CELE_W06E11.1, RNB domain-containing protein, Caenorhabditis elegans

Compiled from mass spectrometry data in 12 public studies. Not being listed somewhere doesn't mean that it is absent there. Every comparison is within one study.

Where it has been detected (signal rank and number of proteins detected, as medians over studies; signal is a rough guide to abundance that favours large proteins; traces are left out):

gonad | #1800 of 2700 (1 study)
young adult | #2800 of 5200 (2 studies, 2400 to 3200)
whole animal | #2900 of 5000 (3 studies, 2600 to 2900)
whole body | #3100 of 5000 (2 studies)
whole organism | #3300 of 4900 (2 studies, 3100 to 3400)

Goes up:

day 6 vs day 0, wild type, in insoluble protein aggregates from Caenorhabditis elegans: 2x (n=3)
tif-1A RNAi vs control RNAi at adult day 12, in whole adult Caenorhabditis elegans worms fed E. coli HT115: 1.9x (n=5)
ncl-1 RNAi vs control RNAi at adult day 6, in whole adult Caenorhabditis elegans worms fed E. coli HT115: 3.4x (n=5)
ncl-1 RNAi vs control RNAi at adult day 12, in whole adult Caenorhabditis elegans worms fed E. coli HT115: 3.7x (n=5)

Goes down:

day 5 vs day 1 of adulthood, wild type, in whole adult C. elegans worms: 2.1x (n=4)
adult day 12 vs adult day 2, both control RNAi, in whole adult Caenorhabditis elegans worms fed E. coli HT115: 2.2x (n=5)